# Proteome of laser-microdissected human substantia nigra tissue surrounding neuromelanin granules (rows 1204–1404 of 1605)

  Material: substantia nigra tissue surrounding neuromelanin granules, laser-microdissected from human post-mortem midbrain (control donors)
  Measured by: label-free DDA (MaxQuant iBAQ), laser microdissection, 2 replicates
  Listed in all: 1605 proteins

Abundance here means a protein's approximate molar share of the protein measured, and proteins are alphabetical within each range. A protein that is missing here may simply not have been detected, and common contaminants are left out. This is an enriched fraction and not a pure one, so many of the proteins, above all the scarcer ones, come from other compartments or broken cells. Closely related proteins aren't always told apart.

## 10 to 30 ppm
{"gene": "ACOT9", "protein_name": "Acyl-coenzyme A thioesterase 9, mitochondrial"}
{"gene": "ACSL3", "protein_name": "Fatty acid CoA ligase Acsl3"}
{"gene": "ADSS2", "protein_name": "Adenylosuccinate synthetase isozyme 2"}
{"gene": "AGPAT1", "protein_name": "1-acyl-sn-glycerol-3-phosphate acyltransferase alpha"}
{"gene": "ANKFY1", "protein_name": "Rabankyrin-5"}
{"gene": "AP1M1", "protein_name": "AP-1 complex subunit mu-1"}
{"gene": "ARF6", "protein_name": "ADP-ribosylation factor 6"}
{"gene": "ARMCX2", "protein_name": "Armadillo repeat-containing X-linked protein 2"}
{"gene": "ASPH", "protein_name": "Aspartyl/asparaginyl beta-hydroxylase"}
{"gene": "ASS1", "protein_name": "Argininosuccinate synthase"}
{"gene": "ATG3", "protein_name": "Ubiquitin-like-conjugating enzyme ATG3"}
{"gene": "ATP1B3", "protein_name": "Sodium/potassium-transporting ATPase subunit beta-3"}
{"gene": "CAMK1", "protein_name": "Calcium/calmodulin-dependent protein kinase type 1"}
{"gene": "CAMK2D", "protein_name": "Calcium/calmodulin-dependent protein kinase type II subunit delta"}
{"gene": "CLIC1", "protein_name": "Chloride intracellular channel protein 1"}
{"gene": "COL4A2", "protein_name": "Collagen alpha-2(IV) chain"}
{"gene": "COPS8", "protein_name": "COP9 signalosome complex subunit 8"}
{"gene": "CPT2", "protein_name": "Carnitine O-palmitoyltransferase 2, mitochondrial"}
{"gene": "CRK", "protein_name": "Adapter molecule crk"}
{"gene": "CTSL", "protein_name": "Procathepsin L"}
{"gene": "CTSZ", "protein_name": "Cathepsin Z"}
{"gene": "DDB1", "protein_name": "DNA damage-binding protein 1"}
{"gene": "DIRAS1", "protein_name": "GTP-binding protein Di-Ras1"}
{"gene": "DLG4", "protein_name": "Disks large homolog 4"}
{"gene": "DNPH1", "protein_name": "5-hydroxymethyl-dUMP N-hydrolase"}
{"gene": "DUT", "protein_name": "Deoxyuridine 5'-triphosphate nucleotidohydrolase, mitochondrial"}
{"gene": "DYNC1LI1", "protein_name": "Cytoplasmic dynein 1 light intermediate chain 1"}
{"gene": "ECI1", "protein_name": "Enoyl-CoA delta isomerase 1, mitochondrial"}
{"gene": "EHD3", "protein_name": "EH domain-containing protein 3"}
{"gene": "EIF2S1", "protein_name": "Eukaryotic translation initiation factor 2 subunit 1"}
{"gene": "EIF3J", "protein_name": "Eukaryotic translation initiation factor 3 subunit J"}
{"gene": "ELAVL4", "protein_name": "ELAV-like protein 4"}
{"gene": "ETFDH", "protein_name": "Electron transfer flavoprotein-ubiquinone oxidoreductase, mitochondrial"}
{"gene": "ETHE1", "protein_name": "Persulfide dioxygenase ETHE1, mitochondrial"}
{"gene": "FARSA", "protein_name": "Phenylalanine--tRNA ligase alpha subunit"}
{"gene": "FLOT2", "protein_name": "Flotillin-2"}
{"gene": "FSD1L", "protein_name": "FSD1-like protein"}
{"gene": "FUS", "protein_name": "RNA-binding protein FUS"}
{"gene": "GAD1", "protein_name": "Glutamate decarboxylase 1"}
{"gene": "GCA", "protein_name": "Grancalcin"}
{"gene": "GGCT", "protein_name": "Gamma-glutamylcyclotransferase"}
{"gene": "GGH", "protein_name": "Gamma-glutamyl hydrolase"}
{"gene": "GIT1", "protein_name": "ARF GTPase-activating protein GIT1"}
{"gene": "H7C417", "protein_name": "CRAL-TRIO domain-containing protein"}
{"gene": "HAPLN1", "protein_name": "Hyaluronan and proteoglycan link protein 1"}
{"gene": "HDGFL3", "protein_name": "Hepatoma-derived growth factor-related protein 3"}
{"gene": "HNMT", "protein_name": "Histamine N-methyltransferase"}
{"gene": "HNRNPH2", "protein_name": "Heterogeneous nuclear ribonucleoprotein H2"}
{"gene": "HNRNPR", "protein_name": "Heterogeneous nuclear ribonucleoprotein R"}
{"gene": "HSDL1", "protein_name": "Inactive hydroxysteroid dehydrogenase-like protein 1"}
{"gene": "HSP90AB4P", "protein_name": "Putative heat shock protein HSP 90-beta 4"}
{"gene": "IDH1", "protein_name": "Isocitrate dehydrogenase [NADP] cytoplasmic"}
{"gene": "IPO5", "protein_name": "Importin-5"}
{"gene": "JPT1", "protein_name": "Jupiter microtubule associated homolog 1"}
{"gene": "KIF2A", "protein_name": "Kinesin-like protein KIF2A"}
{"gene": "LAMP1", "protein_name": "Lysosome-associated membrane glycoprotein 1"}
{"gene": "LAMTOR1", "protein_name": "Ragulator complex protein LAMTOR1"}
{"gene": "LGALS3", "protein_name": "Galectin-3"}
{"gene": "LGI1", "protein_name": "Leucine-rich glioma-inactivated protein 1"}
{"gene": "MAP2K4", "protein_name": "Dual specificity mitogen-activated protein kinase kinase 4"}
{"gene": "MBLAC2", "protein_name": "Acyl-coenzyme A thioesterase MBLAC2"}
{"gene": "MCTS1/MCTS2", "protein_name": "Malignant T-cell-amplified sequence 1"}
{"gene": "MFF", "protein_name": "Mitochondrial fission factor"}
{"gene": "MPC2", "protein_name": "Mitochondrial pyruvate carrier 2"}
{"gene": "MVP", "protein_name": "Major vault protein"}
{"gene": "MYO1D", "protein_name": "Unconventional myosin-Id"}
{"gene": "NAMPT", "protein_name": "Nicotinamide phosphoribosyltransferase"}
{"gene": "NANS", "protein_name": "N-acetylneuraminate-9-phosphate synthase"}
{"gene": "NFS1", "protein_name": "Cysteine desulfurase"}
{"gene": "NIF3L1", "protein_name": "NIF3-like protein 1"}
{"gene": "NME3", "protein_name": "Nucleoside diphosphate kinase 3"}
{"gene": "NOL3", "protein_name": "Nucleolar protein 3"}
{"gene": "OPTN", "protein_name": "Optineurin"}
{"gene": "OXR1", "protein_name": "Oxidation resistance protein 1"}
{"gene": "PA2G4", "protein_name": "Proliferation-associated protein 2G4"}
{"gene": "PABPC1", "protein_name": "Polyadenylate-binding protein 1"}
{"gene": "PACSIN2", "protein_name": "Protein kinase C and casein kinase substrate in neurons protein 2"}
{"gene": "PAK3", "protein_name": "Serine/threonine-protein kinase PAK 3"}
{"gene": "PCCA", "protein_name": "Propionyl-CoA carboxylase alpha chain, mitochondrial"}
{"gene": "PEPD", "protein_name": "Xaa-Pro dipeptidase"}
{"gene": "PGM2L1", "protein_name": "Glucose 1,6-bisphosphate synthase"}
{"gene": "PPA2", "protein_name": "Inorganic pyrophosphatase 2, mitochondrial"}
{"gene": "PPIF", "protein_name": "Peptidyl-prolyl cis-trans isomerase F, mitochondrial"}
{"gene": "PPP1CB", "protein_name": "Serine/threonine-protein phosphatase PP1-beta catalytic subunit"}
{"gene": "PREP", "protein_name": "Prolyl endopeptidase"}
{"gene": "PRP4K", "protein_name": "Serine/threonine-protein kinase PRP4 homolog"}
{"gene": "PSMB3", "protein_name": "Proteasome subunit beta type-3"}
{"gene": "PSMC3", "protein_name": "26S proteasome regulatory subunit 6A"}
{"gene": "PSMC4", "protein_name": "26S proteasome regulatory subunit 6B"}
{"gene": "PSMD3", "protein_name": "26S proteasome non-ATPase regulatory subunit 3"}
{"gene": "RAB8A", "protein_name": "Ras-related protein Rab-8A"}
{"gene": "RMDN3", "protein_name": "Regulator of microtubule dynamics protein 3"}
{"gene": "RPL23", "protein_name": "Large ribosomal subunit protein uL14"}
{"gene": "RPL28", "protein_name": "Large ribosomal subunit protein eL28"}
{"gene": "RPS11", "protein_name": "Small ribosomal subunit protein uS17"}
{"gene": "RPS24", "protein_name": "Small ribosomal subunit protein eS24"}
{"gene": "RPS5", "protein_name": "Small ribosomal subunit protein uS7"}
{"gene": "RTCA", "protein_name": "RNA 3'-terminal phosphate cyclase"}
{"gene": "SCP2", "protein_name": "Sterol carrier protein 2"}
{"gene": "SDSL", "protein_name": "Serine dehydratase-like"}
{"gene": "SEPTIN10", "protein_name": "Septin-10"}
{"gene": "SERPINA1", "protein_name": "Alpha-1-antitrypsin"}
{"gene": "SET/SETSIP", "protein_name": "Protein SET"}
{"gene": "SLC12A5", "protein_name": "Solute carrier family 12 member 5"}
{"gene": "SLC2A1", "protein_name": "Solute carrier family 2, facilitated glucose transporter member 1"}
{"gene": "SLC2A13", "protein_name": "Proton myo-inositol cotransporter"}
{"gene": "SNTA1", "protein_name": "Alpha-1-syntrophin"}
{"gene": "SRM", "protein_name": "Spermidine synthase"}
{"gene": "SRSF7", "protein_name": "Serine/arginine-rich splicing factor 7"}
{"gene": "SSB", "protein_name": "Lupus La protein"}
{"gene": "STK39", "protein_name": "STE20/SPS1-related proline-alanine-rich protein kinase"}
{"gene": "SUCLG2", "protein_name": "Succinate--CoA ligase [GDP-forming] subunit beta, mitochondrial"}
{"gene": "SYNCRIP", "protein_name": "Heterogeneous nuclear ribonucleoprotein Q"}
{"gene": "SYNJ2BP", "protein_name": "Synaptojanin-2-binding protein"}
{"gene": "TAGLN", "protein_name": "Transgelin"}
{"gene": "TOM1", "protein_name": "Target of Myb1 membrane trafficking protein"}
{"gene": "TTC1", "protein_name": "Tetratricopeptide repeat protein 1"}
{"gene": "TUBA8", "protein_name": "Tubulin alpha-8 chain"}
{"gene": "UBQLN1", "protein_name": "Ubiquilin-1"}
{"gene": "UBQLN2", "protein_name": "Ubiquilin-2"}
{"gene": "VGF", "protein_name": "Neurosecretory protein VGF"}
{"gene": "XPNPEP1", "protein_name": "Xaa-Pro aminopeptidase 1"}

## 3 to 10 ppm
{"gene_name": "ACAA1", "protein_name": "3-ketoacyl-CoA thiolase, peroxisomal"}
{"gene_name": "ACO1", "protein_name": "Cytoplasmic aconitate hydratase"}
{"gene_name": "ACSL6", "protein_name": "Long-chain-fatty-acid--CoA ligase 6"}
{"gene_name": "ACTN1", "protein_name": "Alpha-actinin-1"}
{"gene_name": "ALDH3A2", "protein_name": "Aldehyde dehydrogenase family 3 member A2"}
{"gene_name": "ANP32A", "protein_name": "Acidic leucine-rich nuclear phosphoprotein 32 family member A"}
{"gene_name": "AP3B2", "protein_name": "AP-3 complex subunit beta-2"}
{"gene_name": "AP3D1", "protein_name": "AP-3 complex subunit delta-1"}
{"gene_name": "APP", "protein_name": "Amyloid-beta precursor protein"}
{"gene_name": "ARPC3", "protein_name": "Actin-related protein 2/3 complex subunit 3"}
{"gene_name": "BBOX1", "protein_name": "Gamma-butyrobetaine dioxygenase"}
{"gene_name": "C3", "protein_name": "Complement C3"}
{"gene_name": "CACNA2D1", "protein_name": "Voltage-dependent calcium channel subunit alpha-2/delta-1"}
{"gene_name": "CHGA", "protein_name": "Chromogranin-A"}
{"gene_name": "CPPED1", "protein_name": "Serine/threonine-protein phosphatase CPPED1"}
{"gene_name": "CRABP1", "protein_name": "Cellular retinoic acid-binding protein 1"}
{"gene_name": "CSDE1", "protein_name": "Cold shock domain-containing protein E1"}
{"gene_name": "DCLK2", "protein_name": "Serine/threonine-protein kinase DCLK2"}
{"gene_name": "DDC", "protein_name": "Aromatic-L-amino-acid decarboxylase"}
{"gene_name": "DDOST", "protein_name": "Dolichyl-diphosphooligosaccharide--protein glycosyltransferase 48 kDa subunit"}
{"gene_name": "DDX39B", "protein_name": "Spliceosome RNA helicase DDX39B"}
{"gene_name": "DIRAS2", "protein_name": "GTP-binding protein Di-Ras2"}
{"gene_name": "DNAJA4", "protein_name": "DnaJ homolog subfamily A member 4"}
{"gene_name": "DNAJC11", "protein_name": "DnaJ homolog subfamily C member 11"}
{"gene_name": "DPP3", "protein_name": "Dipeptidyl peptidase 3"}
{"gene_name": "DPP7", "protein_name": "Dipeptidyl peptidase 2"}
{"gene_name": "EIF2S2", "protein_name": "Eukaryotic translation initiation factor 2 subunit 2"}
{"gene_name": "EIF4B", "protein_name": "Eukaryotic translation initiation factor 4B"}
{"gene_name": "FKBP3", "protein_name": "Peptidyl-prolyl cis-trans isomerase FKBP3"}
{"gene_name": "FKBP8", "protein_name": "Peptidyl-prolyl cis-trans isomerase FKBP8"}
{"gene_name": "FLNA", "protein_name": "Filamin-A"}
{"gene_name": "GBE1", "protein_name": "1,4-alpha-glucan-branching enzyme"}
{"gene_name": "ILF2", "protein_name": "Interleukin enhancer-binding factor 2"}
{"gene_name": "KIF21A", "protein_name": "Kinesin-like protein KIF21A"}
{"gene_name": "KIF5C", "protein_name": "Kinesin heavy chain isoform 5C"}
{"gene_name": "KYAT3", "protein_name": "Kynurenine--oxoglutarate transaminase 3"}
{"gene_name": "LMNB2", "protein_name": "Lamin-B2"}
{"gene_name": "MCCC1", "protein_name": "Methylcrotonoyl-CoA carboxylase subunit alpha, mitochondrial"}
{"gene_name": "MCCC2", "protein_name": "Methylcrotonoyl-CoA carboxylase beta chain, mitochondrial"}
{"gene_name": "METTL6", "protein_name": "Methyltransferase 6, tRNA N3-cytidine"}
{"gene_name": "MPST", "protein_name": "3-mercaptopyruvate sulfurtransferase"}
{"gene_name": "MTAP", "protein_name": "S-methyl-5'-thioadenosine phosphorylase"}
{"gene_name": "NRBP1", "protein_name": "Nuclear receptor-binding protein"}
{"gene_name": "PAM", "protein_name": "Peptidyl-glycine alpha-amidating monooxygenase"}
{"gene_name": "PGRMC2", "protein_name": "Membrane-associated progesterone receptor component 2"}
{"gene_name": "PHF24", "protein_name": "PHD finger protein 24"}
{"gene_name": "PNP", "protein_name": "Purine nucleoside phosphorylase"}
{"gene_name": "PPM1E", "protein_name": "Protein phosphatase 1E"}
{"gene_name": "PREPL", "protein_name": "Prolyl endopeptidase-like"}
{"gene_name": "PRKCA", "protein_name": "Protein kinase C alpha type"}
{"gene_name": "PSMC6", "protein_name": "26S proteasome regulatory subunit 10B"}
{"gene_name": "PSMD11", "protein_name": "26S proteasome non-ATPase regulatory subunit 11"}
{"gene_name": "PSMD7", "protein_name": "26S proteasome non-ATPase regulatory subunit 7"}
{"gene_name": "PTPN5", "protein_name": "Tyrosine-protein phosphatase non-receptor type 5"}
{"gene_name": "PTPRN", "protein_name": "Receptor-type tyrosine-protein phosphatase-like N"}
{"gene_name": "RAB21", "protein_name": "Ras-related protein Rab-21"}
{"gene_name": "RAB39B", "protein_name": "Ras-related protein Rab-39B"}
{"gene_name": "RACGAP1", "protein_name": "Rac GTPase-activating protein 1"}
{"gene_name": "REEP2", "protein_name": "Receptor expression-enhancing protein 2"}
{"gene_name": "RPL15", "protein_name": "Large ribosomal subunit protein eL15"}
{"gene_name": "RPL3", "protein_name": "Large ribosomal subunit protein uL3"}
{"gene_name": "RTRAF", "protein_name": "RNA transcription, translation and transport factor protein"}
{"gene_name": "SCARB2", "protein_name": "Lysosome membrane protein 2"}
{"gene_name": "SCN2A", "protein_name": "Sodium channel protein type 2 subunit alpha"}
{"gene_name": "SDCBP", "protein_name": "Syntenin-1"}
{"gene_name": "SFPQ", "protein_name": "Splicing factor, proline- and glutamine-rich"}
{"gene_name": "SH3GLB1", "protein_name": "Endophilin-B1"}
{"gene_name": "SHTN1", "protein_name": "Shootin-1"}
{"gene_name": "SLC25A25", "protein_name": "Mitochondrial adenyl nucleotide antiporter SLC25A25"}
{"gene_name": "SLIT1", "protein_name": "Slit homolog 1 protein"}
{"gene_name": "SPART", "protein_name": "Spartin"}
{"gene_name": "TWF1", "protein_name": "Twinfilin-1"}
{"gene_name": "USO1", "protein_name": "General vesicular transport factor p115"}
{"gene_name": "VAPA", "protein_name": "Vesicle-associated membrane protein-associated protein A"}
{"gene_name": "VWA5A", "protein_name": "von Willebrand factor A domain-containing protein 5A"}
{"gene_name": "WFS1", "protein_name": "Wolframin"}
{"gene_name": "XRCC5", "protein_name": "X-ray repair cross-complementing protein 5"}
{"gene_name": "XRCC6", "protein_name": "X-ray repair cross-complementing protein 6"}
{"gene_name": "ZYX", "protein_name": "Zyxin"}